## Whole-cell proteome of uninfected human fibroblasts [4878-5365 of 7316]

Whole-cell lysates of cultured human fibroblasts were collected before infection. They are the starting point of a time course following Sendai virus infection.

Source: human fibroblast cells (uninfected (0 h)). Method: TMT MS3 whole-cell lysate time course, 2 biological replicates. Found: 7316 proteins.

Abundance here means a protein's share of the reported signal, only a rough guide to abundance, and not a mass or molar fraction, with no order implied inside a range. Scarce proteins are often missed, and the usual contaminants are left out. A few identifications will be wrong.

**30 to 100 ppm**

| gene | name |
| --- | --- |
| ABHD14B | Putative protein-lysine deacylase ABHD14B |
| ABL2 | Tyrosine-protein kinase ABL2 |
| ACOT11 | Acyl-coenzyme A thioesterase 11 |
| ADAMTS2 | A disintegrin and metalloproteinase with thrombospondin motifs 2 |
| AGA | N(4)-(beta-N-acetylglucosaminyl)-L-asparaginase |
| AGO3 | Protein argonaute-3 |
| AGPAT4 | 1-acyl-sn-glycerol-3-phosphate acyltransferase delta |
| AJUBA | LIM domain-containing protein ajuba |
| AKAP10 | A-kinase anchor protein 10, mitochondrial |
| ALKBH4 | Alpha-ketoglutarate-dependent dioxygenase alkB homolog 4 |
| ALKBH5 | RNA demethylase ALKBH5 |
| ALKBH6 | Probable RNA/DNA demethylase ALKBH6 |
| AMIGO2 | Amphoterin-induced protein 2 |
| AMPH | Amphiphysin |
| ANAPC16 | Anaphase-promoting complex subunit 16 |
| ANKRD26 | Ankyrin repeat domain-containing protein 26 |
| ANKS1A | Ankyrin repeat and SAM domain-containing protein 1A |
| AP1S2 | AP-1 complex subunit sigma-2 |
| AP4M1 | AP-4 complex subunit mu-1 |
| AP5Z1 | AP-5 complex subunit zeta-1 |
| ARFRP1 | ADP-ribosylation factor-related protein 1 |
| ARHGAP22 | Rho GTPase-activating protein 22 |
| ARID3A | AT-rich interactive domain-containing protein 3A |
| ARMC10 | Armadillo repeat-containing protein 10 |
| ARSJ | Arylsulfatase J |
| ATF1 | Cyclic AMP-dependent transcription factor ATF-1 |
| ATF7IP | Activating transcription factor 7-interacting protein 1 |
| ATG12 | Ubiquitin-like protein ATG12 |
| ATG2A | Autophagy-related protein 2 homolog A |
| ATN1 | Atrophin-1 |
| ATXN1 | Ataxin-1 |
| B4GALT1 | Beta-1,4-galactosyltransferase 1 |
| B4GALT4 | Beta-1,4-galactosyltransferase 4 |
| BLOC1S2 | Biogenesis of lysosome-related organelles complex 1 subunit 2 |
| BLOC1S5 | Biogenesis of lysosome-related organelles complex 1 subunit 5 |
| BLTP3A | Bridge-like lipid transfer protein family member 3A |
| BNIP3L | BCL2/adenovirus E1B 19 kDa protein-interacting protein 3-like |
| BOD1 | Biorientation of chromosomes in cell division protein 1 |
| BRAT1 | Integrator complex assembly factor BRAT1 |
| BRCA1 | Breast cancer type 1 susceptibility protein |
| BST1 | ADP-ribosyl cyclase/cyclic ADP-ribose hydrolase 2 |
| BUD23 | 18S rRNA (guanine-N(7))-methyltransferase |
| C18orf32 | UPF0729 protein C18orf32 |
| C1GALT1 | Glycoprotein-N-acetylgalactosamine 3-beta-galactosyltransferase 1 |
| C3orf38 | Uncharacterized protein C3orf38 |
| C6orf47 | Uncharacterized protein C6orf47 |
| C7orf25 | UPF0415 protein C7orf25 |
| C8orf33 | UPF0488 protein C8orf33 |
| CAAP1 | Caspase activity and apoptosis inhibitor 1 |
| CACTIN | Splicing factor Cactin |
| CAMKK2 | Calcium/calmodulin-dependent protein kinase kinase 2 |
| CASP2 | Caspase-2 |
| CASTOR2 | Cytosolic arginine sensor for mTORC1 subunit 2 |
| CCBE1 | Collagen and calcium-binding EGF domain-containing protein 1 |
| CCDC51 | Mitochondrial potassium channel |
| CCDC57 | Coiled-coil domain-containing protein 57 |
| CCDC71L | Coiled-coil domain-containing protein 71L |
| CCDC85C | Coiled-coil domain-containing protein 85C |
| CCDC92 | Coiled-coil domain-containing protein 92 |
| CCP110 | Centriolar coiled-coil protein of 110 kDa |
| CCSER2 | Serine-rich coiled-coil domain-containing protein 2 |
| CD40 | Tumor necrosis factor receptor superfamily member 5 |
| CDCA8 | Borealin |
| CDK16 | Cyclin-dependent kinase 16 |
| CDK4 | Cyclin-dependent kinase 4 |
| CDS2 | Phosphatidate cytidylyltransferase 2 |
| CEBPB | CCAAT/enhancer-binding protein beta |
| CENPI | Centromere protein I |
| CEP250 | Centrosome-associated protein CEP250 |
| CEP85 | Centrosomal protein of 85 kDa |
| CETN3 | Centrin-3 |
| CFAP20 | Cilia- and flagella-associated protein 20 |
| CFAP298 | Cilia- and flagella-associated protein 298 |
| CGAS | Cyclic GMP-AMP synthase |
| CHD7 | Chromodomain-helicase-DNA-binding protein 7 |
| CHEK2 | Serine/threonine-protein kinase Chk2 |
| CHFR | E3 ubiquitin-protein ligase CHFR |
| CHSY1 | Chondroitin sulfate synthase 1 |
| CKB | Creatine kinase B-type |
| CLSTN1 | Calsyntenin-1 |
| CNTLN | Centlein |
| COA4 | Cytochrome c oxidase assembly factor 4 homolog, mitochondrial |
| COASY | Bifunctional coenzyme A synthase |
| COG8 | Conserved oligomeric Golgi complex subunit 8 |
| COL4A1 | Collagen alpha-1(IV) chain |
| COMMD1 | COMM domain-containing protein 1 |
| COMMD10 | COMM domain-containing protein 10 |
| COMMD3 | COMM domain-containing protein 3 |
| COX5A | Cytochrome c oxidase subunit 5A, mitochondrial |
| CPEB4 | Cytoplasmic polyadenylation element-binding protein 4 |
| CPSF4 | Cleavage and polyadenylation specificity factor subunit 4 |
| CSNK1E | Casein kinase I isoform epsilon |
| CSNK1G3 | Casein kinase I isoform gamma-3 |
| CTDSP1 | Carboxy-terminal domain RNA polymerase II polypeptide A small phosphatase 1 |
| CTSK | Cathepsin K |
| CTSZ | Cathepsin Z |
| CUSTOS | Protein CUSTOS |
| CWC25 | Pre-mRNA-splicing factor CWC25 homolog |
| CWF19L2 | CWF19-like protein 2 |
| CYBRD1 | Plasma membrane ascorbate-dependent reductase CYBRD1 |
| DAAM1 | Disheveled-associated activator of morphogenesis 1 |
| DAPK3 | Death-associated protein kinase 3 |
| DCP2 | m7GpppN-mRNA hydrolase |
| DCTPP1 | dCTP pyrophosphatase 1 |
| DDX55 | ATP-dependent RNA helicase DDX55 |
| DENND5B | DENN domain-containing protein 5B |
| DESI1 | Desumoylating isopeptidase 1 |
| DGKD | Diacylglycerol kinase delta |
| DGKZ | Diacylglycerol kinase zeta |
| DHRS1 | Dehydrogenase/reductase SDR family member 1 |
| DHRS4 | Dehydrogenase/reductase SDR family member 4 |
| DMXL2 | DmX-like protein 2 |
| DNPH1 | 5-hydroxymethyl-dUMP N-hydrolase |
| DOHH | Deoxyhypusine hydroxylase |
| DR1 | Protein Dr1 |
| DUSP3 | Dual specificity protein phosphatase 3 |
| DYM | Dymeclin |
| DYNLT1 | Dynein light chain Tctex-type 1 |
| DYSF | Dysferlin |
| ELMOD2 | ELMO domain-containing protein 2 |
| EMG1 | Ribosomal RNA small subunit methyltransferase NEP1 |
| EPHB3 | Ephrin type-B receptor 3 |
| ERI3 | ERI1 exoribonuclease 3 |
| ERO1B | ERO1-like protein beta |
| EVI5 | Ecotropic viral integration site 5 protein homolog |
| EXOC6 | Exocyst complex component 6 |
| EXOSC2 | Exosome complex component RRP4 |
| FADS1 | Acyl-CoA (8-3)-desaturase |
| FAM111B | Serine protease FAM111B |
| FAM193A | Protein FAM193A |
| FAT4 | Protocadherin Fat 4 |
| FBXO7 | F-box only protein 7 |
| FBXW5 | F-box/WD repeat-containing protein 5 |
| FEZ2 | Fasciculation and elongation protein zeta-2 |
| FGFR1 | Fibroblast growth factor receptor 1 |
| FITM2 | Acyl-coenzyme A diphosphatase FITM2 |
| FKBP5 | Peptidyl-prolyl cis-trans isomerase FKBP5 |
| FLI1 | Friend leukemia integration 1 transcription factor |
| FMN1 | Formin-1 |
| FOXO3 | Forkhead box protein O3 |
| FRMD8 | FERM domain-containing protein 8 |
| FUT11 | GDP-fucose protein O-fucosyltransferase 4 |
| GABARAPL1 | Gamma-aminobutyric acid receptor-associated protein-like 1 |
| GABPB1 | GA-binding protein subunit beta-1 |
| GATD1 | Glutamine amidotransferase-like class 1 domain-containing protein 1 |
| GBP2 | Guanylate-binding protein 2 |
| GDAP1 | Ganglioside-induced differentiation-associated protein 1 |
| GFER | FAD-linked sulfhydryl oxidase ALR |
| GHDC | GH3 domain-containing protein |
| GINS2 | DNA replication complex GINS protein PSF2 |
| GLCE | D-glucuronyl C5-epimerase |
| GLIPR1 | Glioma pathogenesis-related protein 1 |
| GLIPR2 | Golgi-associated plant pathogenesis-related protein 1 |
| GNL3L | Guanine nucleotide-binding protein-like 3-like protein |
| GNPTG | N-acetylglucosamine-1-phosphotransferase subunit gamma |
| GOLT1B | Vesicle transport protein GOT1B |
| GON7 | EKC/KEOPS complex subunit GON7 |
| GPAA1 | GPI-anchor transamidase component GPAA1 |
| GPATCH2 | G patch domain-containing protein 2 |
| GRIK2 | Glutamate receptor ionotropic, kainate 2 |
| GSE1 | Genetic suppressor element 1 |
| GSTT2 | Glutathione S-transferase theta-2 |
| GTF3A | Transcription factor IIIA |
| GXYLT1 | Glucoside xylosyltransferase 1 |
| H1-1 | Histone H1.1 |
| HACD2 | Very-long-chain (3R)-3-hydroxyacyl-CoA dehydratase 2 |
| HAUS5 | HAUS augmin-like complex subunit 5 |
| HAUS6 | HAUS augmin-like complex subunit 6 |
| HAUS8 | HAUS augmin-like complex subunit 8 |
| HAX1 | HCLS1-associated protein X-1 |
| HCFC2 | Host cell factor 2 |
| HIF1AN | Hypoxia-inducible factor 1-alpha inhibitor |
| HIKESHI | Protein Hikeshi |
| HINT3 | Adenosine 5'-monophosphoramidase HINT3 |
| HLA-E | HLA class I histocompatibility antigen, alpha chain E |
| HLA-F | HLA class I histocompatibility antigen, alpha chain F |
| HMG20B | SWI/SNF-related matrix-associated actin-dependent regulator of chromatin subfamily E member 1-related |
| HSF1 | Heat shock factor protein 1 |
| IFNGR1 | Interferon gamma receptor 1 |
| IFRD1 | Interferon-related developmental regulator 1 |
| IFT140 | Intraflagellar transport protein 140 homolog |
| IFT22 | Intraflagellar transport protein 22 homolog |
| IFT56 | Intraflagellar transport protein 56 |
| IFT88 | Intraflagellar transport protein 88 homolog |
| IGDCC4 | Immunoglobulin superfamily DCC subclass member 4 |
| IL6ST | Interleukin-6 receptor subunit beta |
| INTS10 | Integrator complex subunit 10 |
| INTS11 | Integrator complex subunit 11 |
| INTS7 | Integrator complex subunit 7 |
| IPO13 | Importin-13 |
| IRF9 | Interferon regulatory factor 9 |
| ISCA2 | Iron-sulfur cluster assembly 2 homolog, mitochondrial |
| ISG15 | Ubiquitin-like protein ISG15 |
| ISG20L2 | Interferon-stimulated 20 kDa exonuclease-like 2 |
| ISY1 | Pre-mRNA-splicing factor ISY1 homolog |
| ISYNA1 | Inositol-3-phosphate synthase 1 |
| JMY | Junction-mediating and -regulatory protein |
| KANSL2 | KAT8 regulatory NSL complex subunit 2 |
| KAT6B | Histone acetyltransferase KAT6B |
| KAT7 | Histone acetyltransferase KAT7 |
| KCT2 | Keratinocyte-associated transmembrane protein 2 |
| KCTD5 | BTB/POZ domain-containing protein KCTD5 |
| KDM6A | Lysine-specific demethylase 6A |
| KDSR | 3-ketodihydrosphingosine reductase |
| KHDRBS3 | KH domain-containing, RNA-binding, signal transduction-associated protein 3 |
| KIAA1143 | Uncharacterized protein KIAA1143 |
| KLHDC4 | Kelch domain-containing protein 4 |
| L3MBTL3 | Lethal(3)malignant brain tumor-like protein 3 |
| LAMTOR1 | Ragulator complex protein LAMTOR1 |
| LAMTOR3 | Ragulator complex protein LAMTOR3 |
| LAMTOR5 | Ragulator complex protein LAMTOR5 |
| LCOR | Ligand-dependent corepressor |
| LDB3 | LIM domain-binding protein 3 |
| LDLRAP1 | Low density lipoprotein receptor adapter protein 1 |
| LGALS8 | Galectin-8 |
| LIX1L | LIX1-like protein |
| LOXL1 | Lysyl oxidase homolog 1 |
| LPCAT3 | Lysophospholipid acyltransferase 5 |
| LRRC15 | Leucine-rich repeat-containing protein 15 |
| LRRC20 | Leucine-rich repeat-containing protein 20 |
| MAN1A1 | Mannosyl-oligosaccharide 1,2-alpha-mannosidase IA |
| MAP2K7 | Dual specificity mitogen-activated protein kinase kinase 7 |
| MAPKAPK3 | MAP kinase-activated protein kinase 3 |
| MAU2 | MAU2 chromatid cohesion factor homolog |
| MCAT | Malonyl-CoA-acyl carrier protein transacylase, mitochondrial |
| ME3 | NADP-dependent malic enzyme, mitochondrial |
| MEAF6 | Chromatin modification-related protein MEAF6 |
| MED20 | Mediator of RNA polymerase II transcription subunit 20 |
| MED6 | Mediator of RNA polymerase II transcription subunit 6 |
| MEIS2 | Homeobox protein Meis2 |
| METTL1 | tRNA (guanine-N(7)-)-methyltransferase |
| METTL2A | tRNA N(3)-cytidine methyltransferase METTL2A |
| MFF | Mitochondrial fission factor |
| MGAT2 | Alpha-1,6-mannosyl-glycoprotein 2-beta-N-acetylglucosaminyltransferase |
| MGAT4B | Alpha-1,3-mannosyl-glycoprotein 4-beta-N-acetylglucosaminyltransferase B |
| MGLL | Monoglyceride lipase |
| MKNK1 | MAP kinase-interacting serine/threonine-protein kinase 1 |
| MLST8 | Target of rapamycin complex subunit LST8 |
| MMADHC | Cobalamin trafficking protein CblD |
| MMGT1 | ER membrane protein complex subunit 5 |
| MMS22L | Protein MMS22-like |
| MNAT1 | CDK-activating kinase assembly factor MAT1 |
| MPHOSPH6 | M-phase phosphoprotein 6 |
| MRPL13 | Large ribosomal subunit protein uL13m |
| MRPL14 | Large ribosomal subunit protein uL14m |
| MRPL23 | Large ribosomal subunit protein uL23m |
| MRPL3 | Large ribosomal subunit protein uL3m |
| MRPL43 | Large ribosomal subunit protein mL43 |
| MRPS18A | Large ribosomal subunit protein mL66 |
| MRPS30 | Large ribosomal subunit protein mL65 |
| MRPS33 | Small ribosomal subunit protein mS33 |
| MRPS34 | Small ribosomal subunit protein mS34 |
| MRRF | Ribosome-recycling factor, mitochondrial |
| MSRA | Mitochondrial peptide methionine sulfoxide reductase |
| MTMR10 | Myotubularin-related protein 10 |
| MTX1 | Metaxin-1 |
| NAB1 | NGFI-A-binding protein 1 |
| NAT1 | Arylamine N-acetyltransferase 1 |
| NAXD | ATP-dependent (S)-NAD(P)H-hydrate dehydratase |
| NCKAP5L | Nck-associated protein 5-like |
| NCS1 | Neuronal calcium sensor 1 |
| NDUFA4 | Cytochrome c oxidase subunit NDUFA4 |
| NECAP1 | Adaptin ear-binding coat-associated protein 1 |
| NEK4 | Serine/threonine-protein kinase Nek4 |
| NEMP1 | Nuclear envelope integral membrane protein 1 |
| NEPRO | Nucleolus and neural progenitor protein |
| NEU1 | Sialidase-1 |
| NFRKB | Nuclear factor related to kappa-B-binding protein |
| NFU1 | NFU1 iron-sulfur cluster scaffold homolog, mitochondrial |
| NHLRC3 | NHL repeat-containing protein 3 |
| NIN | Ninein |
| NKAP | NF-kappa-B-activating protein |
| NLE1 | Notchless protein homolog 1 |
| NLRX1 | NLR family member X1 |
| NMNAT1 | Nicotinamide/nicotinic acid mononucleotide adenylyltransferase 1 |
| NR4A3 | Nuclear receptor subfamily 4 group A member 3 |
| NRBP2 | Nuclear receptor-binding protein 2 |
| NRDE2 | Nuclear exosome regulator NRDE2 |
| NSD1 | Histone-lysine N-methyltransferase, H3 lysine-36 specific |
| NSL1 | Kinetochore-associated protein NSL1 homolog |
| NSMCE4A | Non-structural maintenance of chromosomes element 4 homolog A |
| NT5C3B | 7-methylguanosine phosphate-specific 5'-nucleotidase |
| NT5DC2 | 5'-nucleotidase domain-containing protein 2 |
| NTPCR | Cancer-related nucleoside-triphosphatase |
| NXT2 | NTF2-related export protein 2 |
| OFD1 | Centriole and centriolar satellite protein OFD1 |
| ORC3 | Origin recognition complex subunit 3 |
| ORC4 | Origin recognition complex subunit 4 |
| ORC5 | Origin recognition complex subunit 5 |
| OVCA2 | Esterase OVCA2 |
| P4HA3 | Prolyl 4-hydroxylase subunit alpha-3 |
| P4HTM | Transmembrane prolyl 4-hydroxylase |
| PAAF1 | Proteasomal ATPase-associated factor 1 |
| PBX3 | Pre-B-cell leukemia transcription factor 3 |
| PDCL | Phosducin-like protein |
| PEX3 | Peroxisomal biogenesis factor 3 |
| PFKFB3 | 6-phosphofructo-2-kinase/fructose-2,6-bisphosphatase 3 |
| PHKA2 | Phosphorylase b kinase regulatory subunit alpha, liver isoform |
| PHLDA2 | Pleckstrin homology-like domain family A member 2 |
| PHOX2B | Paired mesoderm homeobox protein 2B |
| PI4K2B | Phosphatidylinositol 4-kinase type 2-beta |
| PINX1 | PIN2/TERF1-interacting telomerase inhibitor 1 |
| PIP5K1A | Phosphatidylinositol 4-phosphate 5-kinase type-1 alpha |
| PIR | Pirin |
| PKMYT1 | Membrane-associated tyrosine- and threonine-specific cdc2-inhibitory kinase |
| PLAT | Tissue-type plasminogen activator |
| PLEKHM2 | Pleckstrin homology domain-containing family M member 2 |
| POLR2G | DNA-directed RNA polymerase II subunit RPB7 |
| POLR3F | DNA-directed RNA polymerase III subunit RPC6 |
| PON2 | Serum paraoxonase/arylesterase 2 |
| POSTN | Periostin |
| POU2F1 | POU domain, class 2, transcription factor 1 |
| PPAN | Suppressor of SWI4 1 homolog |
| PPIP5K1 | Inositol hexakisphosphate and diphosphoinositol-pentakisphosphate kinase 1 |
| PPP2R3C | Serine/threonine-protein phosphatase 2A regulatory subunit B'' subunit gamma |
| PRAF2 | PRA1 family protein 2 |
| PREB | Guanine nucleotide-exchange factor SEC12 |
| PRKAB2 | 5'-AMP-activated protein kinase subunit beta-2 |
| PRKACA | cAMP-dependent protein kinase catalytic subunit alpha |
| PRKCE | Protein kinase C epsilon type |
| PRKRA | Interferon-inducible double-stranded RNA-dependent protein kinase activator A |
| PRMT9 | Protein arginine N-methyltransferase 9 |
| PRRX1 | Paired mesoderm homeobox protein 1 |
| PRRX2 | Paired mesoderm homeobox protein 2 |
| PSMB10 | Proteasome subunit beta type-10 |
| PSTPIP2 | Proline-serine-threonine phosphatase-interacting protein 2 |
| PTDSS1 | Phosphatidylserine synthase 1 |
| PTER | N-acetyltaurine hydrolase |
| PTGES2 | Prostaglandin E synthase 2 |
| PTPRJ | Receptor-type tyrosine-protein phosphatase eta |
| PTRHD1 | Putative peptidyl-tRNA hydrolase PTRHD1 |
| PUS7L | Pseudouridylate synthase PUS7L |
| PYCR3 | Pyrroline-5-carboxylate reductase 3 |
| RAB43 | Ras-related protein Rab-43 |
| RABEPK | Rab9 effector protein with kelch motifs |
| RABGGTB | Geranylgeranyl transferase type-2 subunit beta |
| RAD18 | E3 ubiquitin-protein ligase RAD18 |
| RALGAPA1 | Ral GTPase-activating protein subunit alpha-1 |
| RANBP6 | Ran-binding protein 6 |
| RAPGEF1 | Rap guanine nucleotide exchange factor 1 |
| RASSF1 | Ras association domain-containing protein 1 |
| RASSF8 | Ras association domain-containing protein 8 |
| RBM23 | Probable RNA-binding protein 23 |
| RBMS1 | RNA-binding motif, single-stranded-interacting protein 1 |
| RBMXL3 | RNA-binding motif protein, X-linked-like-3 |
| RC3H1 | Roquin-1 |
| RECQL5 | ATP-dependent DNA helicase Q5 |
| REEP4 | Receptor expression-enhancing protein 4 |
| RETREG3 | Reticulophagy regulator 3 |
| REXO1 | RNA exonuclease 1 homolog |
| RFLNB | Refilin-B |
| RHBDF1 | Inactive rhomboid protein 1 |
| RHOJ | Rho-related GTP-binding protein RhoJ |
| RIDA | 2-iminobutanoate/2-iminopropanoate deaminase |
| RIN3 | Ras and Rab interactor 3 |
| RIOK3 | Serine/threonine-protein kinase RIO3 |
| RLF | Zinc finger protein Rlf |
| RNASET2 | Ribonuclease T2 |
| RND3 | Rho-related GTP-binding protein RhoE |
| RNF11 | RING finger protein 11 |
| RPA2 | Replication protein A 32 kDa subunit |
| RPF1 | Ribosome production factor 1 |
| RPS29 | Small ribosomal subunit protein uS14 |
| RRP36 | Ribosomal RNA processing protein 36 homolog |
| RTTN | Rotatin |
| SAMD1 | Sterile alpha motif domain-containing protein 1 |
| SAP30 | Histone deacetylase complex subunit SAP30 |
| SAP30BP | SAP30-binding protein |
| SCAMP2 | Secretory carrier-associated membrane protein 2 |
| SCAMP3 | Secretory carrier-associated membrane protein 3 |
| SCAP | Sterol regulatory element-binding protein cleavage-activating protein |
| SCRN3 | Secernin-3 |
| SDC4 | Syndecan-4 |
| SDCBP | Syntenin-1 |
| SDCCAG8 | Serologically defined colon cancer antigen 8 |
| SEPTIN6 | Septin-6 |
| SGCE | Epsilon-sarcoglycan |
| SHC3 | SHC-transforming protein 3 |
| SHPK | Sedoheptulokinase |
| SIK2 | Serine/threonine-protein kinase SIK2 |
| SIRT2 | NAD-dependent protein deacetylase sirtuin-2 |
| SIRT5 | NAD-dependent protein deacylase sirtuin-5, mitochondrial |
| SLC15A4 | Solute carrier family 15 member 4 |
| SLC1A4 | Neutral amino acid transporter A |
| SLC25A20 | Mitochondrial carnitine/acylcarnitine carrier protein |
| SLC35F6 | Solute carrier family 35 member F6 |
| SLC39A6 | Zinc transporter ZIP6 |
| SLIT3 | Slit homolog 3 protein |
| SMG5 | Nonsense-mediated mRNA decay factor SMG5 |
| SMG9 | Nonsense-mediated mRNA decay factor SMG9 |
| SMNDC1 | Survival of motor neuron-related-splicing factor 30 |
| SNAPC4 | snRNA-activating protein complex subunit 4 |
| SNIP1 | Smad nuclear-interacting protein 1 |
| SNTA1 | Alpha-1-syntrophin |
| SNU13 | NHP2-like protein 1 |
| SNUPN | Snurportin-1 |
| SNX13 | Sorting nexin-13 |
| SNX16 | Sorting nexin-16 |
| SOCS2 | Suppressor of cytokine signaling 2 |
| SORT1 | Sortilin |
| SPAG1 | Sperm-associated antigen 1 |
| SPATA20 | Spermatogenesis-associated protein 20 |
| SPC24 | Kinetochore protein Spc24 |
| SPRYD4 | SPRY domain-containing protein 4 |
| SQLE | Squalene monooxygenase |
| SSPN | Sarcospan |
| ST7 | Suppressor of tumorigenicity 7 protein |
| STRIP2 | Striatin-interacting protein 2 |
| SUCO | SUN domain-containing ossification factor |
| SUFU | Suppressor of fused homolog |
| SYTL2 | Synaptotagmin-like protein 2 |
| TAF1 | Transcription initiation factor TFIID subunit 1 |
| TAF10 | Transcription initiation factor TFIID subunit 10 |
| TARBP2 | RISC-loading complex subunit TARBP2 |
| TARS3 | Threonine--tRNA ligase 2, cytoplasmic |
| TBK1 | Serine/threonine-protein kinase TBK1 |
| TCEAL1 | Transcription elongation factor A protein-like 1 |
| TCF4 | Transcription factor 4 |
| TEX10 | Testis-expressed protein 10 |
| TFAP2A | Transcription factor AP-2-alpha |
| THADA | tRNA (32-2'-O)-methyltransferase regulator THADA |
| THTPA | Thiamine-triphosphatase |
| TIA1 | Cytotoxic granule associated RNA binding protein TIA1 |
| TIMM10B | Mitochondrial import inner membrane translocase subunit Tim10 B |
| TIMM21 | Mitochondrial import inner membrane translocase subunit Tim21 |
| TIMM9 | Mitochondrial import inner membrane translocase subunit Tim9 |
| TIPIN | TIMELESS-interacting protein |
| TLE3 | Transducin-like enhancer protein 3 |
| TMCO3 | Transmembrane and coiled-coil domain-containing protein 3 |
| TMCO4 | Transmembrane and coiled-coil domain-containing protein 4 |
| TMEM109 | Voltage-gated monoatomic cation channel TMEM109 |
| TMEM11 | Transmembrane protein 11, mitochondrial |
| TMEM201 | Transmembrane protein 201 |
| TMEM230 | Transmembrane protein 230 |
| TMEM259 | Membralin |
| TMEM65 | Transmembrane protein 65 |
| TNFAIP8 | Tumor necrosis factor alpha-induced protein 8 |
| TNRC6C | Trinucleotide repeat-containing gene 6C protein |
| TOMM5 | Mitochondrial import receptor subunit TOM5 homolog |
| TOMM6 | Mitochondrial import receptor subunit TOM6 homolog |
| TPCN1 | Two pore channel protein 1 |
| TPD52L1 | Tumor protein D53 |
| TPRG1L | Tumor protein p63-regulated gene 1-like protein |
| TRIM27 | Zinc finger protein RFP |
| TRMT11 | tRNA (guanine(10)-N(2))-methyltransferase TRMT11 |
| TRMT61A | tRNA (adenine(58)-N(1))-methyltransferase catalytic subunit TRMT61A |
| TRPC4 | Short transient receptor potential channel 4 |
| TSEN34 | tRNA-splicing endonuclease subunit Sen34 |
| TSPYL1 | Testis-specific Y-encoded-like protein 1 |
| TSR3 | 18S rRNA aminocarboxypropyltransferase |
| TSSC4 | U5 small nuclear ribonucleoprotein TSSC4 |
| TTC21B | Tetratricopeptide repeat protein 21B |
| TTC7B | Tetratricopeptide repeat protein 7B |
| TUBGCP6 | Gamma-tubulin complex component 6 |
| TVP23C | Golgi apparatus membrane protein TVP23 homolog C |
| UBE2E1 | Ubiquitin-conjugating enzyme E2 E1 |
| UBE2J1 | Ubiquitin-conjugating enzyme E2 J1 |
| UBE2T | Ubiquitin-conjugating enzyme E2 T |
| UBE2V2 | Ubiquitin-conjugating enzyme E2 variant 2 |
| UBP1 | Upstream-binding protein 1 |
| UQCC1 | Ubiquinol-cytochrome c reductase complex assembly factor 1 |
| USP40 | Ubiquitin carboxyl-terminal hydrolase 40 |
| UVRAG | UV radiation resistance-associated gene protein |
| VAMP3 | Vesicle-associated membrane protein 3 |
| VAMP5 | Vesicle-associated membrane protein 5 |
| VANGL1 | Vang-like protein 1 |
| WDFY2 | WD repeat and FYVE domain-containing protein 2 |
| WDR41 | WD repeat-containing protein 41 |
| WDR83 | WD repeat domain-containing protein 83 |
| WHAMM | WASP homolog-associated protein with actin, membranes and microtubules |
| WIPF1 | WAS/WASL-interacting protein family member 1 |
| WRAP53 | Telomerase Cajal body protein 1 |
| ZBED1 | E3 SUMO-protein ligase ZBED1 |
| ZBTB11 | Zinc finger and BTB domain-containing protein 11 |
| ZBTB38 | Zinc finger and BTB domain-containing protein 38 |
| ZBTB47 | Zinc finger and BTB domain-containing protein 47 |
| ZBTB7A | Zinc finger and BTB domain-containing protein 7A |
| ZCCHC17 | Zinc finger CCHC domain-containing protein 17 |
| ZDHHC13 | Palmitoyltransferase ZDHHC13 |
| ZFAND2B | AN1-type zinc finger protein 2B |
| ZFP36L2 | mRNA decay activator protein ZFP36L2 |
| ZFPM2 | Zinc finger protein ZFPM2 |
| ZKSCAN1 | Zinc finger protein with KRAB and SCAN domains 1 |
| ZNF280D | Zinc finger protein 280D |
| ZNF292 | Zinc finger protein 292 |
| ZNF512B | Zinc finger protein 512B |
| ZNF579 | Zinc finger protein 579 |
| ZNF618 | Zinc finger protein 618 |